Plasma metabolites in Aldh7a1 knockout versus wild-type mice (HILIC LC-MS, positive mode)

ALDH7A1 (antiquitin) oxidizes α-aminoadipic semialdehyde to α-aminoadipate in lysine breakdown. Its semialdehyde substrate exists in equilibrium with the cyclic piperideine-6-carboxylate. Plasma was taken from adult knockout and wild-type mice of both sexes on a standard diet with defined lysine and pyridoxine. In humans, loss of this enzyme causes pyridoxine-dependent epilepsy.

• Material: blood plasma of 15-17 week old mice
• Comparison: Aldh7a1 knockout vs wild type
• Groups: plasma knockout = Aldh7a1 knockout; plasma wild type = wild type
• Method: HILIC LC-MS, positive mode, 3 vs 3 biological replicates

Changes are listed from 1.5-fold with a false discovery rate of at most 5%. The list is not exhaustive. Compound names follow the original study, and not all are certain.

Of 150 compounds tested, 3 were higher and none lower in “plasma knockout” than in “plasma wild type”.

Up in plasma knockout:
• Piperideine-6-carboxylic acid or Piperideine-2-carboxylic acid	71×, 3/3 agree, q=4e-06
• 6-Oxopipecolic acid	12×, 3/3 agree, q=0.0002
• Pipecolic acid	9.9×, 3/3 agree, q=0.0004

All three molecules that rise are lysine-degradation products that build up when ALDH7A1 is missing: piperideine carboxylate (the 6- and 2-isomers are not told apart), its oxidation product 6-oxopipecolate, and pipecolate.